**Bacteroides thetaiotaomicron Putative alpha-1,2-mannosidase (BT_3990)**

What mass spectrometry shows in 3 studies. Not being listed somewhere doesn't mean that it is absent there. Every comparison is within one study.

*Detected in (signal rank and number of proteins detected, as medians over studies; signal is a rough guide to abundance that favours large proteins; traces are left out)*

• cultured cells (Bacteroides thetaiotaomicron with Agathobacter rectalis); no. 1100 of 2000 (1 study)

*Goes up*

• egg-white protein vs glucose as sole carbon source [Bacteroides thetaiotaomicron VPI-5482 cultures in minimal medium]: 18x (n=3)
• mucin vs glucose as sole carbon source [Bacteroides thetaiotaomicron VPI-5482 cultures in minimal medium]: 4.6x (n=3)
• soy protein vs glucose as sole carbon source [Bacteroides thetaiotaomicron VPI-5482 cultures in minimal medium]: 19x (n=3)
• yeast protein vs glucose as sole carbon source [Bacteroides thetaiotaomicron VPI-5482 cultures in minimal medium]: 5.7x (n=3)
• egg-white protein vs yeast protein as sole carbon source [Bacteroides thetaiotaomicron VPI-5482 cultures in minimal medium]: 2.7x (n=4)
• co-culture with Agathobacter rectalis vs mono-culture [Bacteroides thetaiotaomicron grown anaerobically in mGAM medium]: 1.6x (n=4)
• rokA (glucokinase) deletion vs wild type [whole cells of Bacteroides thetaiotaomicron VPI-5482]: 1.6x (n=5)

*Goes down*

• BT1221 (G6PDH) deletion vs wild type [whole cells of Bacteroides thetaiotaomicron VPI-5482]: 2.2x (n=6)